## RAB35 (RAB35, member RAS oncogene family) in Chlorocebus sabaeus

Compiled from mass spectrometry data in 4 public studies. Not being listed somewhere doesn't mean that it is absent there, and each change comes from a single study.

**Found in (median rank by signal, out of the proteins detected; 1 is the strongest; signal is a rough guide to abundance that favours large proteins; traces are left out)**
• Vero E6 cells (Chlorocebus sabaeus with Severe acute respiratory syndrome coronavirus 2): #2000 of 4400 (3 studies, 910 to 2300)
• COS-7 cells: #2800 of 7900 (1 study)
• Vero E6 cells: #2200 of 5100 (2 studies, 2000 to 2400)